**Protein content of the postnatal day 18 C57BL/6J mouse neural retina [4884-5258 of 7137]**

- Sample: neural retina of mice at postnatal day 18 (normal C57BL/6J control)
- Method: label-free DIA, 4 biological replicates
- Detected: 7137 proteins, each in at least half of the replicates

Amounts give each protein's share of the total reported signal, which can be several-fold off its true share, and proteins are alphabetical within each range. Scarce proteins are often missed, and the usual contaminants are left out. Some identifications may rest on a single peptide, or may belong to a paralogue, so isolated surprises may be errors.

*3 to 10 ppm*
- Aasdhppt L-aminoadipate-semialdehyde dehydrogenase-phosphopantetheinyl transferase [Q9CQF6]
- Abcb10 ATP-binding cassette sub-family B member 10, mitochondrial [Q9JI39]
- Abhd13 Protein ABHD13 [Q80UX8]
- Abtb3 Ankyrin repeat- and BTB/POZ domain-containing protein 3 [Q6GQW0]
- Acad11 Acyl-CoA dehydrogenase family member 11 [Q80XL6]
- Acot8 Acyl-coenzyme A thioesterase 8 [P58137]
- Acox3 Peroxisomal acyl-coenzyme A oxidase 3 [Q9EPL9]
- Adam22 Disintegrin and metalloproteinase domain-containing protein 22 [Q9R1V6]
- Aga N(4)-(beta-N-acetylglucosaminyl)-L-asparaginase [Q64191]
- Agap2 Arf-GAP with GTPase, ANK repeat and PH domain-containing protein 2 [Q3UHD9]
- Ak5 Adenylate kinase isoenzyme 5 [Q920P5]
- Alg1 Chitobiosyldiphosphodolichol beta-mannosyltransferase [Q921Q3]
- Amigo2 Amphoterin-induced protein 2 [Q80ZD9]
- Anks3 Ankyrin repeat and SAM domain-containing protein 3 [Q9CZK6]
- Antkmt Adenine nucleotide translocase lysine N-methyltransferase [Q501J2]
- Antxr1 Anthrax toxin receptor 1 [Q9CZ52]
- Anxa11 Annexin A11 [P97384]
- Apaf1 Apoptotic protease-activating factor 1 [O88879]
- Arfrp1 ADP-ribosylation factor-related protein 1 [Q8BXL7]
- Arhgef1 Rho guanine nucleotide exchange factor 1 [Q61210]
- Arid4b AT-rich interactive domain-containing protein 4B [A2CG63]
- Arl15 ADP-ribosylation factor-like protein 15 [Q8BGR6]
- Armc7 Armadillo repeat-containing protein 7 [Q3UJZ3]
- Armt1 Damage-control phosphatase ARMT1 [A6H630]
- Arrb2 Beta-arrestin-2 [Q91YI4]
- Arsa Arylsulfatase A [P50428]
- Atp11a Phospholipid-transporting ATPase IH [P98197]
- Atpaf2 ATP synthase mitochondrial F1 complex assembly factor 2 [Q91YY4]
- B3glct Beta-1,3-glucosyltransferase [Q8BHT6]
- Bcor BCL-6 corepressor [Q8CGN4]
- Bex2 Protein BEX2 [Q9WTZ8]
- Bloc1s2 Biogenesis of lysosome-related organelles complex 1 subunit 2 [Q9CWG9]
- Bmal1 Basic helix-loop-helix ARNT-like protein 1 [Q9WTL8]
- Borcs5 BLOC-1-related complex subunit 5 [Q9D920]
- Borcs8 BLOC-1-related complex subunit 8 [Q9D6Y4]
- Brcc3 Lys-63-specific deubiquitinase BRCC36 [P46737]
- Brd9 Bromodomain-containing protein 9 [Q3UQU0]
- Brf1 Transcription factor IIIB 90 kDa subunit [Q8CFK2]
- Brms1 Breast cancer metastasis-suppressor 1 homolog [Q99N20]
- Cap2 Adenylyl cyclase-associated protein 2 [Q9CYT6]
- Capg Macrophage-capping protein [P24452]
- Carmil1 F-actin-uncapping protein LRRC16A [Q6EDY6]
- Casd1 N-acetylneuraminate (7)9-O-acetyltransferase [Q7TN73]
- Casp6 Caspase-6 [O08738]
- Cavin2 Caveolae-associated protein 2 [Q63918]
- Cbx4 E3 SUMO-protein ligase CBX4 [O55187]
- Ccm2 Cerebral cavernous malformations protein 2 homolog [Q8K2Y9]
- Ccnh Cyclin-H [Q61458]
- Ccnl1 Cyclin-L1 [Q52KE7]
- Ccnl2 Cyclin-L2 [Q9JJA7]
- Cdc42ep1 Cdc42 effector protein 1 [Q91W92]
- Cdh11 Cadherin-11 [P55288]
- Cdk14 Cyclin-dependent kinase 14 [O35495]
- Cdkal1 Threonylcarbamoyladenosine tRNA methylthiotransferase [Q91WE6]
- Cdkn1c Cyclin-dependent kinase inhibitor 1C [P49919]
- Clasrp CLK4-associating serine/arginine rich protein [Q8CFC7]
- Clec2l C-type lectin domain family 2 member L [P0C7M9]
- Clk3 Dual specificity protein kinase CLK3 [O35492]
- Cltrn Collectrin [Q9ESG4]
- Cmss1 Protein CMSS1 [Q9CZT6]
- Cnot4 CCR4-NOT transcription complex subunit 4 [Q8BT14]
- Cnst Consortin [Q8CBC4]
- COA4 Cytochrome c oxidase assembly factor 4 homolog, mitochondrial [Q8BT51]
- Cpne4 Copine-4 [Q8BLR2]
- Crb1 Protein crumbs homolog 1 [Q8VHS2]
- Crbn Protein cereblon [Q8C7D2]
- Crtc3 CREB-regulated transcription coactivator 3 [Q91X84]
- Cryaa Alpha-crystallin A chain [P24622]
- Crybb1 Beta-crystallin B1 [Q9WVJ5]
- Ctif CBP80/20-dependent translation initiation factor [Q6PEE2]
- Ctsz Cathepsin Z [Q9WUU7]
- Cwc25 Pre-mRNA-splicing factor CWC25 homolog [Q9DBF7]
- Cyb5r4 Cytochrome b5 reductase 4 [Q3TDX8]
- Dach1 Dachshund homolog 1 [Q9QYB2]
- Ddx41 Probable ATP-dependent RNA helicase DDX41 [Q91VN6]
- Dennd10 DENN domain-containing protein 10 [Q9D8N2]
- Deptor DEP domain-containing mTOR-interacting protein [Q570Y9]
- Derl2 Derlin-2 [Q8BNI4]
- Dgkh Diacylglycerol kinase eta [D3YXJ0]
- Diaph1 Protein diaphanous homolog 1 [O08808]
- Dicer1 Endoribonuclease Dicer [Q8R418]
- Dnajb5 DnaJ homolog subfamily B member 5 [O89114]
- Dnajc12 DnaJ homolog subfamily C member 12 [Q9R022]
- Dnttip1 Deoxynucleotidyltransferase terminal-interacting protein 1 [Q99LB0]
- Dph2 2-(3-amino-3-carboxypropyl)histidine synthase subunit 2 [Q9CR25]
- Dpp7 Dipeptidyl peptidase 2 [Q9ET22]
- Dvl2 Segment polarity protein dishevelled homolog DVL-2 [Q60838]
- Dyrk1b Dual specificity tyrosine-phosphorylation-regulated kinase 1B [Q9Z188]
- Efr3b Protein EFR3 homolog B [Q6ZQ18]
- Ehhadh Peroxisomal bifunctional enzyme [Q9DBM2]
- Eif4e2 Eukaryotic translation initiation factor 4E type 2 [Q8BMB3]
- Eif4enif1 Eukaryotic translation initiation factor 4E transporter [Q9EST3]
- Elac1 Zinc phosphodiesterase ELAC protein 1 [Q8VEB6]
- Emg1 Ribosomal RNA small subunit methyltransferase NEP1 [O35130]
- Enpep Glutamyl aminopeptidase [P16406]
- Entpd4 Ectonucleoside triphosphate diphosphohydrolase 4 [Q9DBT4]
- Epha5 Ephrin type-A receptor 5 [Q60629]
- Eri3 ERI1 exoribonuclease 3 [Q8C460]
- Esf1 ESF1 homolog [Q3V1V3]
- Esrrg Estrogen-related receptor gamma [P62509]
- Evi5 Ecotropic viral integration site 5 protein [P97366]
- Fadd FAS-associated death domain protein [Q61160]
- Fdft1 Squalene synthase [P53798]
- Fer Tyrosine-protein kinase Fer [P70451]
- Fgg Fibrinogen gamma chain [Q8VCM7]
- Fhip1b FHF complex subunit HOOK-interacting protein 1B [Q3U2I3]
- Fhl3 Four and a half LIM domains protein 3 [Q9R059]
- Fitm2 Acyl-coenzyme A diphosphatase FITM2 [P59266]
- Flrt3 Leucine-rich repeat transmembrane protein FLRT3 [Q8BGT1]
- Fmn2 Formin-2 [Q9JL04]
- Foxj2 Forkhead box protein J2 [Q9ES18]
- Frmpd1 FERM and PDZ domain-containing protein 1 [A2AKB4]
- Galc Galactocerebrosidase [P54818]
- Galnt7 N-acetylgalactosaminyltransferase 7 [Q80VA0]
- Gan Gigaxonin [Q8CA72]
- Get4 Golgi to ER traffic protein 4 homolog [Q9D1H7]
- Ghdc GH3 domain-containing protein [Q99J23]
- Gnl3 Guanine nucleotide-binding protein-like 3 [Q8CI11]
- Gon4l GON-4-like protein [Q9DB00]
- Gpam Glycerol-3-phosphate acyltransferase 1, mitochondrial [Q61586]
- Gpc1 Glypican-1 [Q9QZF2]
- Grm7 Metabotropic glutamate receptor 7 [Q68ED2]
- Gstk1 Glutathione S-transferase kappa 1 [Q9DCM2]
- Gstt3 Glutathione S-transferase theta-3 [Q99L20]
- Gtpbp2 GTP-binding protein 2 [Q3UJK4]
- Guf1 Translation factor Guf1, mitochondrial [Q8C3X4]
- Hemk2 Methyltransferase HEMK2 [Q6SKR2]
- Hif1an Hypoxia-inducible factor 1-alpha inhibitor [Q8BLR9]
- Hirip3 HIRA-interacting protein 3 [Q8BLH7]
- Homer3 Homer protein homolog 3 [Q99JP6]
- Hs1bp3 HCLS1-binding protein 3 [Q3TC93]
- Hsd17b11 Estradiol 17-beta-dehydrogenase 11 [Q9EQ06]
- Hycc1 Hyccin [Q6P9N1]
- Ift52 Intraflagellar transport protein 52 homolog [Q62559]
- Ift70b Intraflagellar transport protein 70B [Q9CY00]
- Igf2r Cation-independent mannose-6-phosphate receptor [Q07113]
- Ikbkg NF-kappa-B essential modulator [O88522]
- Inpp5b Type II inositol 1,4,5-trisphosphate 5-phosphatase [Q8K337]
- Ints2 Integrator complex subunit 2 [Q80UK8]
- Irf2bp2 Interferon regulatory factor 2-binding protein 2 [E9Q1P8]
- Isl1 Insulin gene enhancer protein ISL-1 [P61372]
- Isyna1 Inositol-3-phosphate synthase 1 [Q9JHU9]
- Ivns1abp Influenza virus NS1A-binding protein homolog [Q920Q8]
- Jak1 Tyrosine-protein kinase JAK1 [P52332]
- Jcad Junctional cadherin 5-associated protein [Q5DTX6]
- Jup Junction plakoglobin [Q02257]
- Kcnh2 Voltage-gated inwardly rectifying potassium channel KCNH2 [O35219]
- Kcnip1 A-type potassium channel modulatory protein KCNIP1 [Q9JJ57]
- Kdm1b Lysine-specific histone demethylase 1B [Q8CIG3]
- Kdm4b Lysine-specific demethylase 4B [Q91VY5]
- Kif13a Kinesin-like protein KIF13A [Q9EQW7]
- Kmt2b Histone-lysine N-methyltransferase 2B [O08550]
- Kptn KICSTOR complex protein kaptin [Q8VCX6]
- Lama5 Laminin subunit alpha-5 [Q61001]
- Laptm4b Lysosomal-associated transmembrane protein 4B [Q91XQ6]
- Larp4b La-related protein 4B [Q6A0A2]
- Lca5 Lebercilin [Q80ST9]
- Lingo3 Leucine-rich repeat and immunoglobulin-like domain-containing nogo receptor-interacting protein 3 [Q6GQU6]
- Lrif1 Ligand-dependent nuclear receptor-interacting factor 1 [Q8CDD9]
- Lrit3 Leucine-rich repeat, immunoglobulin-like domain and transmembrane domain-containing protein 3 [W8DXL4]
- Lrrc8c Volume-regulated anion channel subunit LRRC8C [Q8R502]
- Lrrc9 Leucine-rich repeat-containing protein 9 [Q8CDN9]
- Ltn1 E3 ubiquitin-protein ligase listerin [Q6A009]
- Luzp1 Leucine zipper protein 1 [Q8R4U7]
- Mafg Transcription factor MafG [O54790]
- Map2k3 Dual specificity mitogen-activated protein kinase kinase 3 [O09110]
- Map4k5 Mitogen-activated protein kinase kinase kinase kinase 5 [Q8BPM2]
- Mavs Mitochondrial antiviral-signaling protein [Q8VCF0]
- Mbd1 Methyl-CpG-binding domain protein 1 [Q9Z2E2]
- Mcm5 DNA replication licensing factor MCM5 [P49718]
- Mcm6 DNA replication licensing factor MCM6 [P97311]
- Mcrip1 Mapk-regulated corepressor-interacting protein 1 [Q3UGS4]
- Mdga1 MAM domain-containing glycosylphosphatidylinositol anchor protein 1 [Q0PMG2]
- Meak7 MTOR-associated protein MEAK7 [Q8K0P3]
- Med1 Mediator of RNA polymerase II transcription subunit 1 [Q925J9]
- Med10 Mediator of RNA polymerase II transcription subunit 10 [Q9CXU0]
- Med24 Mediator of RNA polymerase II transcription subunit 24 [Q99K74]
- Med25 Mediator of RNA polymerase II transcription subunit 25 [Q8VCB2]
- Med4 Mediator of RNA polymerase II transcription subunit 4 [Q9CQA5]
- Mgat5 Alpha-1,6-mannosylglycoprotein 6-beta-N-acetylglucosaminyltransferase A [Q8R4G6]
- Micall1 MICAL-like protein 1 [Q8BGT6]
- Mix23 Protein MIX23 [Q8R3Q6]
- Mlec Malectin [Q6ZQI3]
- Morc2a ATPase MORC2A [Q69ZX6]
- Mpg DNA-3-methyladenine glycosylase [Q04841]
- Mphosph6 M-phase phosphoprotein 6 [Q9D1Q1]
- Mpp7 MAGUK p55 subfamily member 7 [Q8BVD5]
- Mrpl17 Large ribosomal subunit protein bL17m [Q9D8P4]
- Mrpl50 Large ribosomal subunit protein mL50 [Q8VDT9]
- Mrps14 Small ribosomal subunit protein uS14m [Q9CR88]
- Mrps16 Small ribosomal subunit protein bS16m [Q9CPX7]
- Mrps18a Large ribosomal subunit protein mL66 [Q99N85]
- Mrps18b Small ribosomal subunit protein mS40 [Q99N84]
- Mrps24 Small ribosomal subunit protein uS3m [Q9CQV5]
- Mrps26 Small ribosomal subunit protein mS26 [Q80ZS3]
- Mtmr14 Phosphatidylinositol-3,5-bisphosphate 3-phosphatase MTMR14 [Q8VEL2]
- Myo16 Unconventional myosin-XVI [Q5DU14]
- Myo1d Unconventional myosin-Id [Q5SYD0]
- Mzt1 Mitotic-spindle organizing protein 1 [Q8BUR9]
- Nabp2 SOSS complex subunit B1 [Q8R2Y9]
- Nacad NAC-alpha domain-containing protein 1 [Q5SWP3]
- Narf Nuclear prelamin A recognition factor [Q9CYQ7]
- Nck2 Cytoplasmic protein NCK2 [O55033]
- Nde1 Nuclear distribution protein nudE homolog 1 [Q9CZA6]
- Ndst1 Bifunctional heparan sulfate N-deacetylase/N-sulfotransferase 1 [Q3UHN9]
- Ndufaf4 NADH dehydrogenase [ubiquinone] 1 alpha subcomplex assembly factor 4 [Q9D1H6]
- Necab1 N-terminal EF-hand calcium-binding protein 1 [Q8BG18]
- Ngfr Tumor necrosis factor receptor superfamily member 16 [Q9Z0W1]
- Nle1 Notchless protein homolog 1 [Q8VEJ4]
- Nr2c1 Nuclear receptor subfamily 2 group C member 1 [Q505F1]
- Nr2c2 Nuclear receptor subfamily 2 group C member 2 [P49117]
- Nrde2 Nuclear exosome regulator NRDE2 [Q80XC6]
- Ntng2 Netrin-G2 [Q8R4F1]
- Ntrk3 NT-3 growth factor receptor [Q6VNS1]
- Orc4 Origin recognition complex subunit 4 [O88708]
- Osm Oncostatin-M [P53347]
- Ostc Oligosaccharyltransferase complex subunit OSTC [Q78XF5]
- Parg Poly(ADP-ribose) glycohydrolase [O88622]
- Parp2 Poly [ADP-ribose] polymerase 2 [O88554]
- Pars2 Probable proline--tRNA ligase, mitochondrial [Q8CFI5]
- Pbx2 Pre-B-cell leukemia transcription factor 2 [O35984]
- Pde2a cGMP-dependent 3',5'-cyclic phosphodiesterase [Q922S4]
- Pde4dip Myomegalin [Q80YT7]
- Pelo Protein pelota homolog [Q80X73]
- Pex11b Peroxisomal membrane protein 11B [Q9Z210]
- Phax Phosphorylated adapter RNA export protein [Q9JJT9]
- Phf21a PHD finger protein 21A [Q6ZPK0]
- Pigt GPI-anchor transamidase component PIGT [Q8BXQ2]
- Pikfyve 1-phosphatidylinositol 3-phosphate 5-kinase [Q9Z1T6]
- Pkia cAMP-dependent protein kinase inhibitor alpha [P63248]
- Plcl2 Inactive phospholipase C-like protein 2 [Q8K394]
- Plekhb2 Pleckstrin homology domain-containing family B member 2 [Q9QZC7]
- Plpp6 Polyisoprenoid diphosphate/phosphate phosphohydrolase PLPP6 [Q9D4F2]
- Plxna4 Plexin-A4 [Q80UG2]
- Pold3 DNA polymerase delta subunit 3 [Q9EQ28]
- Ppic Peptidyl-prolyl cis-trans isomerase C [P30412]
- Ppil3 Peptidyl-prolyl cis-trans isomerase-like 3 [Q9D6L8]
- Ppm1f Protein phosphatase 1F [Q8CGA0]
- Ppm1n Probable protein phosphatase 1N [Q8BGL1]
- Ppp4r3b Serine/threonine-protein phosphatase 4 regulatory subunit 3B [Q922R5]
- Ppp6r1 Serine/threonine-protein phosphatase 6 regulatory subunit 1 [Q7TSI3]
- Pptc7 Protein phosphatase PTC7 homolog [Q6NVE9]
- Prkci Protein kinase C iota type [Q62074]
- Prkdc DNA-dependent protein kinase catalytic subunit [P97313]
- Prmt7 Protein arginine N-methyltransferase 7 [Q922X9]
- Prmt9 Protein arginine N-methyltransferase 9 [Q3U3W5]
- Proser1 Proline and serine-rich protein 1 [Q5PRE5]
- Prrc2b Protein PRRC2B [Q7TPM1]
- Psmd10 26S proteasome non-ATPase regulatory subunit 10 [Q9Z2X2]
- Ptcd2 Pentatricopeptide repeat-containing protein 2, mitochondrial [Q8R3K3]
- Ptpmt1 Phosphatidylglycerophosphatase and protein-tyrosine phosphatase 1 [Q66GT5]
- Pus1 Pseudouridylate synthase 1 homolog [Q9WU56]
- Q3TQI7 Splicing factor C9orf78 homolog
- Q3UE31 Uncharacterized protein KIAA0930 homolog
- Q6PIU9 Uncharacterized protein FLJ45252 homolog
- Q9CRW3 UPF0538 protein C2orf76 homolog
- Rab33b Ras-related protein Rab-33B [O35963]
- Rab9b Ras-related protein Rab-9B [Q8BHH2]
- Rai1 Retinoic acid-induced protein 1 [Q61818]
- Rap2b Ras-related protein Rap-2b [P61226]
- Rbm34 RNA-binding protein 34 [Q8C5L7]
- Rbms3 RNA-binding motif, single-stranded-interacting protein 3 [Q8BWL5]
- Rbmx2 RNA-binding motif protein, X-linked 2 [Q8R0F5]
- Recql5 ATP-dependent DNA helicase Q5 [Q8VID5]
- Rfc3 Replication factor C subunit 3 [Q8R323]
- Rftn2 Raftlin-2 [Q8CHX7]
- Rgs17 Regulator of G-protein signaling 17 [Q9QZB0]
- Rigi Antiviral innate immune response receptor RIG-I [Q6Q899]
- Rims3 Regulating synaptic membrane exocytosis protein 3 [Q80U57]
- Rims4 Regulating synaptic membrane exocytosis protein 4 [P60191]
- Rint1 RAD50-interacting protein 1 [Q8BZ36]
- Rmc1 Regulator of MON1-CCZ1 complex [Q8VC42]
- Rmnd1 Required for meiotic nuclear division protein 1 homolog [Q8CI78]
- Rmnd5a E3 ubiquitin-protein ligase RMND5A [Q80YQ8]
- Rnf123 E3 ubiquitin-protein ligase RNF123 [Q5XPI3]
- Rnf214 RING finger protein 214 [Q8BFU3]
- Rp2 Protein XRP2 [Q9EPK2]
- Rrm2b Ribonucleoside-diphosphate reductase subunit M2 B [Q6PEE3]
- Rsrc1 Serine/Arginine-related protein 53 [Q9DBU6]
- Rtn2 Reticulon-2 [O70622]
- Rwdd4 RWD domain-containing protein 4 [Q9CPR1]
- Rxrb Retinoic acid receptor RXR-beta [P28704]
- S100a1 Protein S100-A1 [P56565]
- Scn3b Sodium channel regulatory subunit beta-3 [Q8BHK2]
- Sdf4 45 kDa calcium-binding protein [Q61112]
- Sdk1 Protein sidekick-1 [Q3UH53]
- Sema4a Semaphorin-4A [Q62178]
- Sepsecs O-phosphoseryl-tRNA(Sec) selenium transferase [Q6P6M7]
- Serpina1a Alpha-1-antitrypsin 1-1 [P07758]
- Serpina1d Alpha-1-antitrypsin 1-4 [Q00897]
- Sez6l Seizure 6-like protein [Q6P1D5]
- Sez6l2 Seizure 6-like protein 2 [Q4V9Z5]
- Sfxn2 Sideroflexin-2 [Q925N2]
- Sik3 Serine/threonine-protein kinase SIK3 [Q6P4S6]
- Slc15a2 Solute carrier family 15 member 2 [Q9ES07]
- Slc17a8 Vesicular glutamate transporter 3 [Q8BFU8]
- Slc35c1 GDP-fucose transporter 1 [Q8BLX4]
- Slc35f6 Solute carrier family 35 member F6 [Q8VE96]
- Slc5a3 Sodium/myo-inositol cotransporter [Q9JKZ2]
- Slc8a3 Sodium/calcium exchanger 3 [S4R2P9]
- Slco1a4 Solute carrier organic anion transporter family member 1A4 [Q9EP96]
- Slu7 Pre-mRNA-splicing factor SLU7 [Q8BHJ9]
- Smg6 Telomerase-binding protein EST1A [P61406]
- Smg8 Nonsense-mediated mRNA decay factor SMG8 [Q8VE18]
- Smg9 Nonsense-mediated mRNA decay factor SMG9 [Q9DB90]
- Snph Syntaphilin [Q80U23]
- Snrk SNF-related serine/threonine-protein kinase [Q8VDU5]
- Snx25 Sorting nexin-25 [Q3ZT31]
- Snx30 Sorting nexin-30 [Q8CE50]
- Sos1 Son of sevenless homolog 1 [Q62245]
- Spice1 Spindle and centriole-associated protein 1 [Q8C804]
- Spryd7 SPRY domain-containing protein 7 [Q3TFQ1]
- Sra1 Steroid receptor RNA activator 1 [Q80VJ2]
- Srxn1 Sulfiredoxin-1 [Q9D975]
- Stac2 SH3 and cysteine-rich domain-containing protein 2 [Q8R1B0]
- Stau2 Double-stranded RNA-binding protein Staufen homolog 2 [Q8CJ67]
- Steap2 Metalloreductase STEAP2 [Q8BWB6]
- Stim2 Stromal interaction molecule 2 [P83093]
- Stk11 Serine/threonine-protein kinase STK11 [Q9WTK7]
- Stk38 Serine/threonine-protein kinase 38 [Q91VJ4]
- Surf1 Surfeit locus protein 1 [P09925]
- Synm Synemin [Q70IV5]
- Syt3 Synaptotagmin-3 [O35681]
- Syvn1 E3 ubiquitin-protein ligase synoviolin [Q9DBY1]
- Tanc1 Protein TANC1 [Q0VGY8]
- Tax1bp1 Tax1-binding protein 1 homolog [Q3UKC1]
- Tbc1d14 TBC1 domain family member 14 [Q8CGA2]
- Tbc1d8 TBC1 domain family member 8 [Q9Z1A9]
- Tctn2 Tectonic-2 [Q2MV57]
- Tdrd1 Tudor domain-containing protein 1 [Q99MV1]
- Tes Testin [P47226]
- Timm10 Mitochondrial import inner membrane translocase subunit Tim10 [P62073]
- Timm22 Mitochondrial import inner membrane translocase subunit Tim22 [Q9CQ85]
- Tmed5 Transmembrane emp24 domain-containing protein 5 [Q9CXE7]
- Tmem132a Transmembrane protein 132A [Q922P8]
- Tmem263 Transmembrane protein 263 [Q9DAM7]
- Tmem38a Trimeric intracellular cation channel type A [Q3TMP8]
- Tmem63c Osmosensitive cation channel TMEM63C [Q8CBX0]
- Tox Thymocyte selection-associated high mobility group box protein TOX [Q66JW3]
- Tpcn1 Two pore calcium channel protein 1 [Q9EQJ0]
- Trim27 Zinc finger protein RFP [Q62158]
- Trmu Mitochondrial tRNA-specific 2-thiouridylase 1 [Q9DAT5]
- Tst Thiosulfate sulfurtransferase [P52196]
- Ttc9c Tetratricopeptide repeat protein 9C [Q810A3]
- Ttn Titin [A2ASS6]
- Ttyh3 Protein tweety homolog 3 [Q6P5F7]
- Tvp23b Golgi apparatus membrane protein TVP23 homolog B [Q9D8T4]
- Tyw5 tRNA wybutosine-synthesizing protein 5 [A2RSX7]
- Ube2h Ubiquitin-conjugating enzyme E2 H [P62257]
- Ube3b Ubiquitin-protein ligase E3B [Q9ES34]
- Ubr7 Putative E3 ubiquitin-protein ligase UBR7 [Q8BU04]
- Ugcg Ceramide glucosyltransferase [O88693]
- Utp25 U3 small nucleolar RNA-associated protein 25 homolog [Q8BTT6]
- Vav3 Guanine nucleotide exchange factor VAV3 [Q9R0C8]
- Vipas39 Spermatogenesis-defective protein 39 homolog [Q8BGQ1]
- Vipr2 Vasoactive intestinal polypeptide receptor 2 [P41588]
- Vps41 Vacuolar protein sorting-associated protein 41 homolog [Q5KU39]
- Vwa1 von Willebrand factor A domain-containing protein 1 [Q8R2Z5]
- Vwf von Willebrand factor [Q8CIZ8]
- Washc2 WASH complex subunit 2 [Q6PGL7]
- Washc3 WASH complex subunit 3 [Q9CR27]
- Wdr35 WD repeat-containing protein 35 [Q8BND3]
- Wdr83 WD repeat domain-containing protein 83 [Q9DAJ4]
- Wdr91 WD repeat-containing protein 91 [Q7TMQ7]
- Wwc2 Protein WWC2 [Q6NXJ0]
- Xpa DNA repair protein complementing XP-A cells homolog [Q64267]
- Xrcc4 DNA repair protein XRCC4 [Q924T3]
- Yaf2 YY1-associated factor 2 [Q99LW6]
- Yeats4 YEATS domain-containing protein 4 [Q9CR11]
- Zbtb4 Zinc finger and BTB domain-containing protein 4 [Q5F293]
- Zdhhc6 Palmitoyltransferase ZDHHC6 [Q9CPV7]
- Zgpat Zinc finger CCCH-type with G patch domain-containing protein [Q8VDM1]
- Zmym3 Zinc finger MYM-type protein 3 [Q9JLM4]
- Zmynd11 Zinc finger MYND domain-containing protein 11 [Q8R5C8]
- Znf365 Protein ZNF365 [Q8BG89]